## 60S ribosomal protein L13 (NP_001230274.1) in Sus scrofa

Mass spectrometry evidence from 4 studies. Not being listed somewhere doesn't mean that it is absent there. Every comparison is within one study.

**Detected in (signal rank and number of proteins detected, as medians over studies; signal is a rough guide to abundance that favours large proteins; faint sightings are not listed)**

• muscle satellite cells; #140 of 2700 (1 study)
• maxillary alveolar bone; #110 of 430 (1 study)
• mandibular alveolar bone; #140 of 400 (1 study)
• skeletal muscle (upper arm); #340 of 1600 (1 study)
• skeletal muscle (thigh); #370 of 1700 (1 study)
• skeletal muscle; #390 of 1800 (2 studies, 360 to 420)
• biceps femoris muscle; #440 of 910 (1 study)
• triceps brachii muscle; #460 of 950 (1 study)
• heart; #700 of 1300 (2 studies, 630 to 780)